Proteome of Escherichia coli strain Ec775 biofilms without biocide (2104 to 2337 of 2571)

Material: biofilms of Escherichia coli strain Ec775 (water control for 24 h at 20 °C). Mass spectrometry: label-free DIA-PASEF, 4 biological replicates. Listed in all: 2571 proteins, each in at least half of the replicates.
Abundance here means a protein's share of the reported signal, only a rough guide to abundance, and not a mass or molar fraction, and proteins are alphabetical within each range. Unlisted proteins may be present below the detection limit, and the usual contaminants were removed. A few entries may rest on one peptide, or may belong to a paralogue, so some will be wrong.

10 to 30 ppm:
{"Symbol": "acrR", "Protein name": "HTH-type transcriptional regulator AcrR"}
{"Symbol": "alkB", "Protein name": "Alpha-ketoglutarate-dependent dioxygenase AlkB"}
{"Symbol": "allA", "Protein name": "Ureidoglycolate lyase"}
{"Symbol": "amiC", "Protein name": "N-acetylmuramoyl-L-alanine amidase AmiC"}
{"Symbol": "amiD", "Protein name": "N-acetylmuramoyl-L-alanine amidase AmiD"}
{"Symbol": "ampE", "Protein name": "Protein AmpE"}
{"Symbol": "apbE", "Protein name": "FAD:protein FMN transferase"}
{"Symbol": "araA", "Protein name": "L-arabinose isomerase"}
{"Symbol": "arfB", "Protein name": "Peptidyl-tRNA hydrolase ArfB"}
{"Symbol": "argA", "Protein name": "Amino-acid acetyltransferase"}
{"Symbol": "arsC", "Protein name": "Arsenate reductase"}
{"Symbol": "baeS", "Protein name": "Signal transduction histidine-protein kinase BaeS"}
{"Symbol": "bdcA", "Protein name": "Cyclic-di-GMP-binding biofilm dispersal mediator protein"}
{"Symbol": "betB", "Protein name": "Betaine aldehyde dehydrogenase"}
{"Symbol": "betI", "Protein name": "HTH-type transcriptional regulator BetI"}
{"Symbol": "bioB", "Protein name": "Biotin synthase"}
{"Symbol": "bioF", "Protein name": "8-amino-7-oxononanoate synthase"}
{"Symbol": "caiD", "Protein name": "Carnitinyl-CoA dehydratase"}
{"Symbol": "ccmF", "Protein name": "Cytochrome c-type biogenesis protein CcmF"}
{"Symbol": "cdaR", "Protein name": "Carbohydrate diacid regulator"}
{"Symbol": "cdh", "Protein name": "CDP-diacylglycerol pyrophosphatase"}
{"Symbol": "chbC", "Protein name": "PTS system N,N'-diacetylchitobiose-specific EIIC component"}
{"Symbol": "chbF", "Protein name": "6-phospho-beta-glucosidase"}
{"Symbol": "citT", "Protein name": "Citrate/succinate antiporter"}
{"Symbol": "clsC", "Protein name": "Cardiolipin synthase C"}
{"Symbol": "cobS", "Protein name": "Adenosylcobinamide-GDP ribazoletransferase"}
{"Symbol": "cobT", "Protein name": "Nicotinate-nucleotide--dimethylbenzimidazole phosphoribosyltransferase"}
{"Symbol": "creB", "Protein name": "Transcriptional regulatory protein CreB"}
{"Symbol": "csiE", "Protein name": "Stationary phase-inducible protein CsiE"}
{"Symbol": "dacD", "Protein name": "D-alanyl-D-alanine carboxypeptidase DacD"}
{"Symbol": "dcuS", "Protein name": "Sensor histidine kinase DcuS"}
{"Symbol": "dgcE", "Protein name": "Probable diguanylate cyclase DgcE"}
{"Symbol": "dgcP", "Protein name": "Diguanylate cyclase DgcP"}
{"Symbol": "dgoR", "Protein name": "Galactonate operon transcriptional repressor"}
{"Symbol": "elyC", "Protein name": "Envelope biogenesis factor ElyC"}
{"Symbol": "evgS", "Protein name": "Sensor protein EvgS"}
{"Symbol": "fdhD", "Protein name": "Sulfur carrier protein FdhD"}
{"Symbol": "feoA", "Protein name": "Fe(2+) transport protein A"}
{"Symbol": "flhE", "Protein name": "Flagellar protein FlhE"}
{"Symbol": "fliA", "Protein name": "RNA polymerase sigma factor FliA"}
{"Symbol": "fliL", "Protein name": "Flagellar protein FliL"}
{"Symbol": "fliP", "Protein name": "Flagellar biosynthetic protein FliP"}
{"Symbol": "folB", "Protein name": "Dihydroneopterin aldolase"}
{"Symbol": "fsr", "Protein name": "Fosmidomycin resistance protein"}
{"Symbol": "ftsQ", "Protein name": "Cell division protein FtsQ"}
{"Symbol": "fucI", "Protein name": "L-fucose isomerase"}
{"Symbol": "fucR", "Protein name": "L-fucose operon activator"}
{"Symbol": "fucU", "Protein name": "L-fucose mutarotase"}
{"Symbol": "gatR", "Protein name": "Putative galactitol utilization operon repressor"}
{"Symbol": "gcvH", "Protein name": "Glycine cleavage system H protein"}
{"Symbol": "gcvR", "Protein name": "Glycine cleavage system transcriptional repressor"}
{"Symbol": "gfcD", "Protein name": "Uncharacterized lipoprotein GfcD"}
{"Symbol": "glcF", "Protein name": "Glycolate oxidase iron-sulfur subunit"}
{"Symbol": "glpG", "Protein name": "Rhomboid protease GlpG"}
{"Symbol": "glrK", "Protein name": "Sensor histidine kinase GlrK"}
{"Symbol": "gltS", "Protein name": "Sodium/glutamate symporter"}
{"Symbol": "gntT", "Protein name": "High-affinity gluconate transporter"}
{"Symbol": "gph", "Protein name": "Phosphoglycolate phosphatase"}
{"Symbol": "gsiA", "Protein name": "Glutathione import ATP-binding protein GsiA"}
{"Symbol": "hisM", "Protein name": "Histidine/lysine/arginine/ornithine transport system permease protein HisM"}
{"Symbol": "holB", "Protein name": "DNA polymerase III subunit delta'"}
{"Symbol": "hrpB", "Protein name": "ATP-dependent RNA helicase HrpB"}
{"Symbol": "hyaC", "Protein name": "Probable Ni/Fe-hydrogenase 1 B-type cytochrome subunit"}
{"Symbol": "hyaE", "Protein name": "Hydrogenase-1 operon protein HyaE"}
{"Symbol": "hyaF", "Protein name": "Hydrogenase-1 operon protein HyaF"}
{"Symbol": "hycC", "Protein name": "Formate hydrogenlyase subunit 3"}
{"Symbol": "ibpB", "Protein name": "Small heat shock protein IbpB"}
{"Symbol": "inaA", "Protein name": "Protein InaA"}
{"Symbol": "kduI", "Protein name": "4-deoxy-L-threo-5-hexosulose-uronate ketol-isomerase"}
{"Symbol": "kptA", "Protein name": "RNA 2'-phosphotransferase"}
{"Symbol": "lacZ", "Protein name": "Beta-galactosidase"}
{"Symbol": "lapA", "Protein name": "Lipopolysaccharide assembly protein A"}
{"Symbol": "lipB", "Protein name": "Octanoyltransferase"}
{"Symbol": "livF", "Protein name": "High-affinity branched-chain amino acid transport ATP-binding protein LivF"}
{"Symbol": "lplT", "Protein name": "Lysophospholipid transporter LplT"}
{"Symbol": "lpxB", "Protein name": "Lipid-A-disaccharide synthase"}
{"Symbol": "lrhA", "Protein name": "Probable HTH-type transcriptional regulator LrhA"}
{"Symbol": "lsrC", "Protein name": "Autoinducer 2 import system permease protein LsrC"}
{"Symbol": "lsrK", "Protein name": "Autoinducer-2 kinase"}
{"Symbol": "lysC", "Protein name": "Lysine-sensitive aspartokinase 3"}
{"Symbol": "malG", "Protein name": "Maltose/maltodextrin transport system permease protein MalG"}
{"Symbol": "malS", "Protein name": "Periplasmic alpha-amylase"}
{"Symbol": "malX", "Protein name": "PTS system maltose-specific EIICB component"}
{"Symbol": "malZ", "Protein name": "Maltodextrin glucosidase"}
{"Symbol": "mazF", "Protein name": "Endoribonuclease toxin MazF"}
{"Symbol": "mazG", "Protein name": "Nucleoside triphosphate pyrophosphohydrolase"}
{"Symbol": "melR", "Protein name": "Melibiose operon regulatory protein"}
{"Symbol": "menA", "Protein name": "1,4-dihydroxy-2-naphthoate octaprenyltransferase"}
{"Symbol": "menE", "Protein name": "2-succinylbenzoate--CoA ligase"}
{"Symbol": "mlaE", "Protein name": "Intermembrane phospholipid transport system permease protein MlaE"}
{"Symbol": "mntH", "Protein name": "Divalent metal cation transporter MntH"}
{"Symbol": "mntS", "Protein name": "Small protein MntS"}
{"Symbol": "modC", "Protein name": "Molybdenum import ATP-binding protein ModC"}
{"Symbol": "mscM", "Protein name": "Miniconductance mechanosensitive channel MscM"}
{"Symbol": "mtgA", "Protein name": "Biosynthetic peptidoglycan transglycosylase"}
{"Symbol": "murR", "Protein name": "HTH-type transcriptional regulator MurR"}
{"Symbol": "mutH", "Protein name": "DNA mismatch repair protein MutH"}
{"Symbol": "nemR", "Protein name": "HTH-type transcriptional repressor NemR"}
{"Symbol": "nfo", "Protein name": "Endonuclease 4"}
{"Symbol": "nrdE", "Protein name": "Ribonucleoside-diphosphate reductase 2 subunit alpha"}
{"Symbol": "nrdG", "Protein name": "Anaerobic ribonucleoside-triphosphate reductase-activating protein"}
{"Symbol": "ompT", "Protein name": "Protease 7"}
{"Symbol": "otnI", "Protein name": "2-oxo-tetronate isomerase"}
{"Symbol": "otnK", "Protein name": "3-oxo-tetronate kinase"}
{"Symbol": "paaH", "Protein name": "3-hydroxyadipyl-CoA dehydrogenase"}
{"Symbol": "paaK", "Protein name": "Phenylacetate-coenzyme A ligase"}
{"Symbol": "paaX", "Protein name": "Transcriptional repressor PaaX"}
{"Symbol": "pabA", "Protein name": "Aminodeoxychorismate synthase component 2"}
{"Symbol": "paoC", "Protein name": "Aldehyde oxidoreductase molybdenum-binding subunit PaoC"}
{"Symbol": "pdeG", "Protein name": "Probable cyclic di-GMP phosphodiesterase PdeG"}
{"Symbol": "pgrR", "Protein name": "HTH-type transcriptional regulator PgrR"}
{"Symbol": "phoR", "Protein name": "Phosphate regulon sensor protein PhoR"}
{"Symbol": "pldB", "Protein name": "Lysophospholipase L2"}
{"Symbol": "plsX", "Protein name": "Phosphate acyltransferase"}
{"Symbol": "polB", "Protein name": "DNA polymerase II"}
{"Symbol": "priA", "Protein name": "Replication restart protein PriA"}
{"Symbol": "pstC", "Protein name": "Phosphate transport system permease protein PstC"}
{"Symbol": "punR", "Protein name": "HTH-type transcriptional regulator PunR"}
{"Symbol": "puuA", "Protein name": "Gamma-glutamylputrescine synthetase PuuA"}
{"Symbol": "puuE", "Protein name": "4-aminobutyrate aminotransferase PuuE"}
{"Symbol": "qseC", "Protein name": "Sensor protein QseC"}
{"Symbol": "rbsC", "Protein name": "Ribose import permease protein RbsC"}
{"Symbol": "recF", "Protein name": "DNA replication and repair protein RecF"}
{"Symbol": "recG", "Protein name": "ATP-dependent DNA helicase RecG"}
{"Symbol": "recJ", "Protein name": "Single-stranded-DNA-specific exonuclease RecJ"}
{"Symbol": "rfaH", "Protein name": "Transcription antitermination protein RfaH"}
{"Symbol": "rhsD", "Protein name": "Protein RhsD"}
{"Symbol": "rppH", "Protein name": "RNA pyrophosphohydrolase"}
{"Symbol": "rstB", "Protein name": "Sensor protein RstB"}
{"Symbol": "ruvC", "Protein name": "Crossover junction endodeoxyribonuclease RuvC"}
{"Symbol": "sbcC", "Protein name": "Nuclease SbcCD subunit C"}
{"Symbol": "sbcD", "Protein name": "Nuclease SbcCD subunit D"}
{"Symbol": "sbmA", "Protein name": "Peptide antibiotic transporter SbmA"}
{"Symbol": "sdaB", "Protein name": "L-serine dehydratase 2"}
{"Symbol": "sdaC", "Protein name": "Serine transporter SdaC"}
{"Symbol": "sdiA", "Protein name": "Regulatory protein SdiA"}
{"Symbol": "srlB", "Protein name": "PTS system glucitol/sorbitol-specific EIIA component"}
{"Symbol": "tapT", "Protein name": "tRNA-uridine aminocarboxypropyltransferase"}
{"Symbol": "tauD", "Protein name": "Alpha-ketoglutarate-dependent taurine dioxygenase"}
{"Symbol": "tdcG", "Protein name": "L-serine dehydratase TdcG"}
{"Symbol": "thrB", "Protein name": "Homoserine kinase"}
{"Symbol": "topB", "Protein name": "DNA topoisomerase 3"}
{"Symbol": "treR", "Protein name": "HTH-type transcriptional regulator TreR"}
{"Symbol": "trhO", "Protein name": "tRNA uridine(34) hydroxylase"}
{"Symbol": "ubiA", "Protein name": "4-hydroxybenzoate octaprenyltransferase"}
{"Symbol": "ubiV", "Protein name": "Ubiquinone biosynthesis protein UbiV"}
{"Symbol": "ubiX", "Protein name": "Flavin prenyltransferase UbiX"}
{"Symbol": "uspD", "Protein name": "Universal stress protein D"}
{"Symbol": "waaS", "Protein name": "Lipopolysaccharide core biosynthesis protein WaaS"}
{"Symbol": "waaZ", "Protein name": "Probable 3-deoxy-manno-octulosonic acid transferase"}
{"Symbol": "xdhD", "Protein name": "Probable hypoxanthine oxidase XdhD"}
{"Symbol": "xylA", "Protein name": "Xylose isomerase"}
{"Symbol": "xylR", "Protein name": "Xylose operon regulatory protein"}
{"Symbol": "yahJ", "Protein name": "Uncharacterized protein YahJ"}
{"Symbol": "ybeM", "Protein name": "Putative protein YbeM"}
{"Symbol": "ybhL", "Protein name": "Inner membrane protein YbhL"}
{"Symbol": "ybhR", "Protein name": "Probable multidrug ABC transporter permease YbhR"}
{"Symbol": "ybiW", "Protein name": "Probable dehydratase YbiW"}
{"Symbol": "ybjN", "Protein name": "Uncharacterized protein YbjN"}
{"Symbol": "ybjT", "Protein name": "Putative NAD(P)-binding protein YbjT"}
{"Symbol": "ycaK", "Protein name": "Uncharacterized NAD(P)H oxidoreductase YcaK"}
{"Symbol": "ycaQ", "Protein name": "Interstrand DNA cross-link repair glycosylase"}
{"Symbol": "ycfJ", "Protein name": "Uncharacterized protein YcfJ"}
{"Symbol": "yciW", "Protein name": "Uncharacterized protein YciW"}
{"Symbol": "yddE", "Protein name": "Uncharacterized isomerase YddE"}
{"Symbol": "ydhS", "Protein name": "Uncharacterized protein YdhS"}
{"Symbol": "ydiK", "Protein name": "Putative transport protein YdiK"}
{"Symbol": "yecJ", "Protein name": "Uncharacterized protein YecJ"}
{"Symbol": "yecT", "Protein name": "Uncharacterized protein YecT"}
{"Symbol": "yegH", "Protein name": "UPF0053 protein YegH"}
{"Symbol": "yegV", "Protein name": "Uncharacterized sugar kinase YegV"}
{"Symbol": "yeiS", "Protein name": "Uncharacterized protein YeiS"}
{"Symbol": "yfiL", "Protein name": "Uncharacterized protein YfiL"}
{"Symbol": "yfjW", "Protein name": "Uncharacterized protein YfjW"}
{"Symbol": "ygcP", "Protein name": "Uncharacterized protein YgcP"}
{"Symbol": "yhfZ", "Protein name": "Uncharacterized protein YhfZ"}
{"Symbol": "yiaJ", "Protein name": "DNA-binding transcriptional repressor YiaJ"}
{"Symbol": "yiaU", "Protein name": "Uncharacterized HTH-type transcriptional regulator YiaU"}
{"Symbol": "yicH", "Protein name": "AsmA family protein YicH"}
{"Symbol": "yihD", "Protein name": "Protein YihD"}
{"Symbol": "yjbB", "Protein name": "Putative inorganic phosphate export protein YjbB"}
{"Symbol": "yjhI", "Protein name": "Uncharacterized HTH-type transcriptional regulator YjhI"}
{"Symbol": "ynfL", "Protein name": "Uncharacterized HTH-type transcriptional regulator YnfL"}
{"Symbol": "ynjD", "Protein name": "Uncharacterized ABC transporter ATP-binding protein YnjD"}
{"Symbol": "ypdA", "Protein name": "Sensor histidine kinase YpdA"}
{"Symbol": "ypdB", "Protein name": "Transcriptional regulatory protein YpdB"}
{"Symbol": "yqhC", "Protein name": "HTH-type transcriptional regulator YqhC"}
{"Symbol": "yraR", "Protein name": "Putative NAD(P)-binding protein YraR"}
{"Symbol": "ytfR", "Protein name": "Galactofuranose transporter ATP-binding protein YtfR"}
{"Symbol": "zinT", "Protein name": "Metal-binding protein ZinT"}

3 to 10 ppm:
{"Gene": "adiA", "Protein": "Biodegradative arginine decarboxylase"}
{"Gene": "bfd", "Protein": "Bacterioferritin-associated ferredoxin"}
{"Gene": "caiB", "Protein": "L-carnitine CoA-transferase"}
{"Gene": "dgcZ", "Protein": "Diguanylate cyclase DgcZ"}
{"Gene": "dinG", "Protein": "ATP-dependent DNA helicase DinG"}
{"Gene": "dinJ", "Protein": "Antitoxin DinJ"}
{"Gene": "dmlA", "Protein": "D-malate dehydrogenase [decarboxylating]"}
{"Gene": "dmlR", "Protein": "HTH-type transcriptional regulator DmlR"}
{"Gene": "dusB", "Protein": "tRNA-dihydrouridine synthase B"}
{"Gene": "fdnG", "Protein": "Formate dehydrogenase, nitrate-inducible, major subunit"}
{"Gene": "galP", "Protein": "Galactose-proton symporter"}
{"Gene": "hypF", "Protein": "Carbamoyltransferase HypF"}
{"Gene": "iraP", "Protein": "Anti-adapter protein IraP"}
{"Gene": "kdpD", "Protein": "Sensor protein KdpD"}
{"Gene": "kduD", "Protein": "2-dehydro-3-deoxy-D-gluconate 5-dehydrogenase"}
{"Gene": "livG", "Protein": "High-affinity branched-chain amino acid transport ATP-binding protein LivG"}
{"Gene": "lpxK", "Protein": "Tetraacyldisaccharide 4'-kinase"}
{"Gene": "macB", "Protein": "Macrolide export ATP-binding/permease protein MacB"}
{"Gene": "mazE", "Protein": "Antitoxin MazE"}
{"Gene": "mdlB", "Protein": "Multidrug resistance-like ATP-binding protein MdlB"}
{"Gene": "mliC", "Protein": "Membrane-bound lysozyme inhibitor of C-type lysozyme"}
{"Gene": "mqsA", "Protein": "Antitoxin MqsA"}
{"Gene": "narW", "Protein": "Probable nitrate reductase molybdenum cofactor assembly chaperone NarW"}
{"Gene": "nei", "Protein": "Endonuclease 8"}
{"Gene": "nudL", "Protein": "Uncharacterized Nudix hydrolase NudL"}
{"Gene": "otnC", "Protein": "3-oxo-tetronate 4-phosphate decarboxylase"}
{"Gene": "paaG", "Protein": "1,2-epoxyphenylacetyl-CoA isomerase"}
{"Gene": "panF", "Protein": "Sodium/pantothenate symporter"}
{"Gene": "rclR", "Protein": "RCS-specific HTH-type transcriptional activator RclR"}
{"Gene": "rlhA", "Protein": "23S rRNA 5-hydroxycytidine C2501 synthase"}
{"Gene": "srlD", "Protein": "Sorbitol-6-phosphate 2-dehydrogenase"}
{"Gene": "tadA", "Protein": "tRNA-specific adenosine deaminase"}
{"Gene": "ttdR", "Protein": "HTH-type transcriptional activator TtdR"}
{"Gene": "wcaI", "Protein": "Putative colanic acid biosynthesis glycosyl transferase WcaI"}
{"Gene": "ybhA", "Protein": "Pyridoxal phosphate phosphatase YbhA"}
{"Gene": "ybiX", "Protein": "PKHD-type hydroxylase YbiX"}
{"Gene": "yedE", "Protein": "Probable transporter YedE"}
{"Gene": "yedJ", "Protein": "Uncharacterized protein YedJ"}
{"Gene": "yehR", "Protein": "Uncharacterized lipoprotein YehR"}
{"Gene": "yfhH", "Protein": "Uncharacterized HTH-type transcriptional regulator YfhH"}
{"Gene": "yghX", "Protein": "Putative hydrolase fragment YghX"}
{"Gene": "yihM", "Protein": "Uncharacterized protein YihM"}
{"Gene": "yjjX", "Protein": "Inosine/xanthosine triphosphatase"}
{"Gene": "yqjA", "Protein": "Inner membrane protein YqjA"}